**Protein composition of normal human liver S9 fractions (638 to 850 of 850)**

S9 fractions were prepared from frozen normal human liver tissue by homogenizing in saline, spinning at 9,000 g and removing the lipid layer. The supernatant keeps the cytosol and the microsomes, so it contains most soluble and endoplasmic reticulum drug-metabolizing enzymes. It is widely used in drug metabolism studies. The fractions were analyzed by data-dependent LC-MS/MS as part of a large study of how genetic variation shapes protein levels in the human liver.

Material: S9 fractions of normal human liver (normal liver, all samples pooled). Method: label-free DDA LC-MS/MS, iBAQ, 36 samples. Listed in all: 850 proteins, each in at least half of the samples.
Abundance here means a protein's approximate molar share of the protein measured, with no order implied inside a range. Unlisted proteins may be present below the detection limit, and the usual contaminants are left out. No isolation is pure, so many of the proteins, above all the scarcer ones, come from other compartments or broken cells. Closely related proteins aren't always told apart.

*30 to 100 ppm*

| symbol | protein name |
| --- | --- |
| A0A1W2PNV4 | Actin-related protein 2/3 complex subunit 1A |
| ATP5PD | ATP synthase peripheral stalk subunit d, mitochondrial |
| CCT6A | T-complex protein 1 subunit zeta |
| CFB | Complement factor B |
| CP | Ceruloplasmin |
| CSRP1 | Cysteine and glycine-rich protein 1 |
| GCLC | Glutamate--cysteine ligase catalytic subunit |
| GPX2 | Glutathione peroxidase 2 |
| HAL | Histidine ammonia-lyase |
| HEBP1 | Heme-binding protein 1 |
| IGHG4 | Immunoglobulin heavy constant gamma 4 |
| IGHM | Immunoglobulin heavy constant mu |
| ITIH2 | Inter-alpha-trypsin inhibitor heavy chain H2 |
| PDLIM1 | PDZ and LIM domain protein 1 |
| PSMD7 | 26S proteasome non-ATPase regulatory subunit 7 |
| RDX | Radixin |
| RPL3 | Large ribosomal subunit protein uL3 |
| SLC25A3 | Solute carrier family 25 member 3 |
| STBD1 | Starch-binding domain-containing protein 1 |
| TFG | Protein TFG |
| UGT1A1/UGT1A10 | UDP-glucuronosyltransferase 1A1 |
| VIM | Vimentin |

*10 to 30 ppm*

| gene | protein |
| --- | --- |
| AARS1 | Alanine--tRNA ligase, cytoplasmic |
| AASS | Alpha-aminoadipic semialdehyde synthase, mitochondrial |
| ACAD11 | Acyl-CoA dehydrogenase family member 11 |
| ACLY | ATP-citrate synthase |
| ACSL5 | Long-chain-fatty-acid--CoA ligase 5 |
| ACSM5 | Acyl-coenzyme A synthetase ACSM5, mitochondrial |
| ACTN1 | Alpha-actinin-1 |
| ACTR1A | Alpha-centractin |
| ADHFE1 | Hydroxyacid-oxoacid transhydrogenase, mitochondrial |
| ADSS1 | Adenylosuccinate synthetase isozyme 1 |
| AGT | Angiotensinogen |
| AGXT2 | Alanine--glyoxylate aminotransferase 2, mitochondrial |
| AHSG | Alpha-2-HS-glycoprotein |
| AP2A2 | AP-2 complex subunit alpha-2 |
| AP2B1 | AP-2 complex subunit beta |
| APCS | Serum amyloid P-component |
| APOB | Apolipoprotein B-100 |
| ARCN1 | Coatomer subunit delta |
| ASAH1 | Acid ceramidase |
| ASGR1 | Asialoglycoprotein receptor 1 |
| ATP5F1C | ATP synthase F(1) complex subunit gamma, mitochondrial |
| BCKDHB | 2-oxoisovalerate dehydrogenase subunit beta, mitochondrial |
| CAND1 | Cullin-associated NEDD8-dissociated protein 1 |
| CAPN1 | Calpain-1 catalytic subunit |
| CAPN2 | Calpain-2 catalytic subunit |
| CCT3 | T-complex protein 1 subunit gamma |
| CCT4 | T-complex protein 1 subunit delta |
| CCT5 | T-complex protein 1 subunit epsilon |
| CCT7 | T-complex protein 1 subunit eta |
| CIITA | MHC class II transactivator |
| CLIC4 | Chloride intracellular channel protein 4 |
| CLYBL | Citramalyl-CoA lyase, mitochondrial |
| COPG1 | Coatomer subunit gamma-1 |
| CORO1A | Coronin-1A |
| CYP2D6/CYP2D7 | Cytochrome P450 2D6 |
| DARS1 | Aspartate--tRNA ligase, cytoplasmic |
| DBT | Lipoamide acyltransferase component of branched-chain alpha-keto acid dehydrogenase complex, mitochondrial |
| DDB1 | DNA damage-binding protein 1 |
| DDX3X/DDX3Y | ATP-dependent RNA helicase DDX3X |
| DNPEP | Aspartyl aminopeptidase |
| EIF4A2 | Eukaryotic initiation factor 4A-II |
| EIF4E | Eukaryotic translation initiation factor 4E |
| EPRS1 | Bifunctional glutamate/proline--tRNA ligase |
| ETHE1 | Persulfide dioxygenase ETHE1, mitochondrial |
| EZR | Ezrin |
| FABP3 | Fatty acid-binding protein, heart |
| FERMT2 | Fermitin family homolog 2 |
| FGGY | FGGY carbohydrate kinase domain-containing protein |
| FLNA | Filamin-A |
| GAA | Lysosomal alpha-glucosidase |
| GALT | Galactose-1-phosphate uridylyltransferase |
| GFPT1 | Glutamine--fructose-6-phosphate aminotransferase [isomerizing] 1 |
| GRPEL1 | GrpE protein homolog 1, mitochondrial |
| GSS | Glutathione synthetase |
| GSTM3 | Glutathione S-transferase Mu 3 |
| GYS2 | Glycogen [starch] synthase, liver |
| H6PD | GDH/6PGL endoplasmic bifunctional protein |
| HDLBP | Vigilin |
| HEXB | Beta-hexosaminidase subunit beta |
| HMGCS1 | Hydroxymethylglutaryl-CoA synthase, cytoplasmic |
| HRG | Histidine-rich glycoprotein |
| HSD17B2 | 17-beta-hydroxysteroid dehydrogenase type 2 |
| ILF2 | Interleukin enhancer-binding factor 2 |
| IPO5 | Importin-5 |
| IQGAP1 | Ras GTPase-activating-like protein IQGAP1 |
| ITIH4 | Inter-alpha-trypsin inhibitor heavy chain H4 |
| KLHL30 | Kelch-like protein 30 |
| KPNB1 | Importin subunit beta-1 |
| KYNU | Kynureninase |
| LACTB2 | Endoribonuclease LACTB2 |
| LMAN1 | Protein ERGIC-53 |
| LONP1 | Lon protease homolog, mitochondrial |
| LSS | Lanosterol synthase |
| LYPLAL1 | Lysophospholipase-like protein 1 |
| MCCC2 | Methylcrotonoyl-CoA carboxylase beta chain, mitochondrial |
| ME1 | NADP-dependent malic enzyme |
| MTARC2 | Mitochondrial amidoxime reducing component 2 |
| MVD | Diphosphomevalonate decarboxylase |
| NARS1 | Asparagine--tRNA ligase, cytoplasmic |
| NHERF1 | Na(+)/H(+) exchange regulatory cofactor NHE-RF1 |
| NNT | NAD(P) transhydrogenase, mitochondrial |
| OTUB1 | Ubiquitin thioesterase OTUB1 |
| PA2G4 | Proliferation-associated protein 2G4 |
| PABPC1/PABPC3 | Polyadenylate-binding protein 1 |
| PCK1 | Phosphoenolpyruvate carboxykinase, cytosolic [GTP] |
| PCYOX1 | Prenylcysteine oxidase 1 |
| PDCD6IP | Programmed cell death 6-interacting protein |
| PRKACA/PRKACB | cAMP-dependent protein kinase catalytic subunit alpha |
| PRKAR1A | cAMP-dependent protein kinase type I-alpha regulatory subunit |
| PSMB8 | Proteasome subunit beta type-8 |
| PSMC3 | 26S proteasome regulatory subunit 6A |
| PSMC6 | 26S proteasome regulatory subunit 10B |
| PSMD1 | 26S proteasome non-ATPase regulatory subunit 1 |
| PSMD14 | 26S proteasome non-ATPase regulatory subunit 14 |
| PSMD2 | 26S proteasome non-ATPase regulatory subunit 2 |
| PSMD5 | 26S proteasome non-ATPase regulatory subunit 5 |
| PSMF1 | Proteasome inhibitor PI31 subunit |
| PYGB | Glycogen phosphorylase, brain form |
| RAB7A | Ras-related protein Rab-7a |
| RARS1 | Arginine--tRNA ligase, cytoplasmic |
| RPL18A | Large ribosomal subunit protein eL20 |
| RPN1 | Dolichyl-diphosphooligosaccharide--protein glycosyltransferase subunit 1 |
| RTN3 | Reticulon-3 |
| RTN4 | Reticulon-4 |
| SCLY | Selenocysteine lyase |
| SEC23A | Protein transport protein Sec23A |
| SERPINA3 | Alpha-1-antichymotrypsin |
| SLC27A2 | Long-chain fatty acid transport protein 2 |
| SND1 | Staphylococcal nuclease domain-containing protein 1 |
| SPTAN1 | Spectrin alpha chain, non-erythrocytic 1 |
| SPTBN1 | Spectrin beta chain, non-erythrocytic 1 |
| SSB | Lupus La protein |
| STIP1 | Stress-induced-phosphoprotein 1 |
| SYNCRIP | Heterogeneous nuclear ribonucleoprotein Q |
| TARS1 | Threonine--tRNA ligase 1, cytoplasmic |
| TGFBI | Transforming growth factor-beta-induced protein ig-h3 |
| TPMT | Thiopurine S-methyltransferase |
| TPP2 | Tripeptidyl-peptidase 2 |
| UAP1 | UDP-N-acetylhexosamine pyrophosphorylase |
| UGT2B10 | UDP-glucuronosyltransferase 2B10 |
| UGT2B4 | UDP-glucuronosyltransferase 2B4 |
| UQCRC1 | Cytochrome b-c1 complex subunit 1, mitochondrial |
| USO1 | General vesicular transport factor p115 |
| VCL | Vinculin |
| VPS35 | Vacuolar protein sorting-associated protein 35 |
| VTN | Vitronectin |
| WARS1 | Tryptophan--tRNA ligase, cytoplasmic |
| XRCC6 | X-ray repair cross-complementing protein 6 |

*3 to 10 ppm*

| symbol | description |
| --- | --- |
| ACACB | Acetyl-CoA carboxylase 2 |
| ALDH16A1 | Aldehyde dehydrogenase family 16 member A1 |
| C9 | Complement component C9 |
| CFH | Complement factor H |
| CLUH | Clustered mitochondria protein homolog |
| COL6A3 | Collagen alpha-3(VI) chain |
| COPA | Coatomer subunit alpha |
| COPB1 | Coatomer subunit beta |
| COPB2 | Coatomer subunit beta' |
| DDX1 | ATP-dependent RNA helicase DDX1 |
| DHRS7 | Dehydrogenase/reductase SDR family member 7 |
| DIAPH1 | Protein diaphanous homolog 1 |
| DPP3 | Dipeptidyl peptidase 3 |
| DPP7 | Dipeptidyl peptidase 2 |
| DPY30 | Protein dpy-30 homolog |
| DPYD | Dihydropyrimidine dehydrogenase [NADP(+)] |
| ECPAS | Proteasome adapter and scaffold protein ECM29 |
| EIF2S3/EIF2S3B | Eukaryotic translation initiation factor 2 subunit 3 |
| EIF3A | Eukaryotic translation initiation factor 3 subunit A |
| EIF3F | Eukaryotic translation initiation factor 3 subunit F |
| FKBP4 | Peptidyl-prolyl cis-trans isomerase FKBP4 |
| GARS1 | Glycine--tRNA ligase |
| GGT5 | Glutathione hydrolase 5 proenzyme |
| GMPPB | Mannose-1-phosphate guanylyltransferase catalytic subunit beta |
| HEXA | Beta-hexosaminidase subunit alpha |
| HSPA4 | Heat shock 70 kDa protein 4 |
| HYOU1 | Hypoxia up-regulated protein 1 |
| IMPA2 | Inositol monophosphatase 2 |
| KARS1 | Lysine--tRNA ligase |
| KPNA4/KPNA3 | Importin subunit alpha-3 |
| KRT19 | Keratin, type I cytoskeletal 19 |
| LPP | Lipoma-preferred partner |
| LRPPRC | Leucine-rich PPR motif-containing protein, mitochondrial |
| LRRK2 | Leucine-rich repeat serine/threonine-protein kinase 2 |
| LTF | Lactotransferrin |
| MAOA | Amine oxidase [flavin-containing] A |
| NPEPPS | Puromycin-sensitive aminopeptidase |
| OGDH | 2-oxoglutarate dehydrogenase complex component E1 |
| PAPSS2 | Bifunctional 3'-phosphoadenosine 5'-phosphosulfate synthase 2 |
| PMPCA | Mitochondrial-processing peptidase subunit alpha |
| PPP1R7 | Protein phosphatase 1 regulatory subunit 7 |
| PRKAG1 | 5'-AMP-activated protein kinase subunit gamma-1 |
| PSMC4 | 26S proteasome regulatory subunit 6B |
| PSMD12 | 26S proteasome non-ATPase regulatory subunit 12 |
| PSMD3 | 26S proteasome non-ATPase regulatory subunit 3 |
| QARS1 | Glutamine--tRNA ligase |
| SKP1 | S-phase kinase-associated protein 1 |
| SNRNP200 | U5 small nuclear ribonucleoprotein 200 kDa helicase |
| STAT1 | Signal transducer and activator of transcription 1-alpha/beta |
| TECR | Very-long-chain enoyl-CoA reductase |
| TNC | Tenascin |
| TRAP1 | Heat shock protein 75 kDa, mitochondrial |
| TUFM | Elongation factor Tu, mitochondrial |
| USP14 | Ubiquitin carboxyl-terminal hydrolase 14 |
| VARS1 | Valine--tRNA ligase |

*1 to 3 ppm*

| gene | protein name |
| --- | --- |
| CYP51A1 | Lanosterol 14-alpha demethylase |
| DYNC1H1 | Cytoplasmic dynein 1 heavy chain 1 |
| EIF4G1 | Eukaryotic translation initiation factor 4 gamma 1 |
| RMDN3 | Regulator of microtubule dynamics protein 3 |
| TTN | Titin |

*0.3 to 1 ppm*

| gene | name |
| --- | --- |
| NSF | Vesicle-fusing ATPase |
| SYNE1 | Nesprin-1 |
| UGGT1 | UDP-glucose:glycoprotein glucosyltransferase 1 |